Os02g0738900 dynamin GTPase, Oryza sativa

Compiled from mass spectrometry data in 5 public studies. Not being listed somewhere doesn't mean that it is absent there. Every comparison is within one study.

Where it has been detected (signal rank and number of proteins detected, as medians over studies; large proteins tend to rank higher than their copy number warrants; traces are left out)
  shoot (Oryza sativa with Rhizoctonia solani)  rank 570 of 4300 (1 study)
  shoot  rank 580 of 4300 (1 study)
  leaf  rank 2000 of 7500 (3 studies, 1200 to 2600)
  seed  rank 4100 of 6000 (1 study)

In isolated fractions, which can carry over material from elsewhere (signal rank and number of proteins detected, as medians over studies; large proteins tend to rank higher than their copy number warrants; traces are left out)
  etiolated seedling, plasma membrane  rank 120 of 1500 (1 study)
  shoot, extracellular vesicles (Oryza sativa with Rhizoctonia solani)  rank 240 of 3300 (1 study)
  leaf sheath, plasma membrane  rank 190 of 1900 (1 study)
  shoot, extracellular vesicles  rank 300 of 3900 (1 study)

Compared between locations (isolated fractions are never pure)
  seed vs leaf — Oryza sativa — 2.2x lower (n=3)